# P00056 – Cytochrome c, Zea mays

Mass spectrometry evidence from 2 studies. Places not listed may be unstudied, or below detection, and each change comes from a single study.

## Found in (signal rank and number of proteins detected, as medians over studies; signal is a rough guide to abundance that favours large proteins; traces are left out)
  root: no. 580 of 5200 (1 study)

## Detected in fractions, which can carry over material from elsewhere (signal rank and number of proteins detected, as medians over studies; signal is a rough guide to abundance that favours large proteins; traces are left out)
  leaf, depleted of abundant proteins: no. 500 of 2100 (1 study)

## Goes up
  drought (10 days) vs well-watered, in inbred B73, in RuBisCO-depleted leaf extracts of maize inbred B73: 1.8× (n=3)